== Drosophila melanogaster Dmel\CG5612 – RH40246p ==

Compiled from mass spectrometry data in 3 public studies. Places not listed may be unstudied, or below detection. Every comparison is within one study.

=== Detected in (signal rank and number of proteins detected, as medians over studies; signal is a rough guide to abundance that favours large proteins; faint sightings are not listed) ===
• testis | no. 1500 of 5700 (1 study)
• prepupa | no. 3900 of 6900 (1 study)

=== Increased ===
• salm knockdown vs wild type [indirect flight muscles of adult Drosophila melanogaster]: 5.5× (n=2)

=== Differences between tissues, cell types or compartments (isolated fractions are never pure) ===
• jump muscle vs flight muscle [Drosophila melanogaster]: 3.2× higher (n=2)